# Flavobacterium johnsoniae clpB (Chaperone protein ClpB) [A5FED1]

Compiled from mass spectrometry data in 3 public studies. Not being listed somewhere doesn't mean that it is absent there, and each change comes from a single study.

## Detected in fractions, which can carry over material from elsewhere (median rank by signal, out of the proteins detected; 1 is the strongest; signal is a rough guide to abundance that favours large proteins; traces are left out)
* cultured cells, soluble fraction; rank 39 of 2400 (1 study)
* cultured cells, membranes; rank 140 of 1700 (2 studies, 78 to 210)
* cultured cells, outer membrane; rank 220 of 1800 (1 study)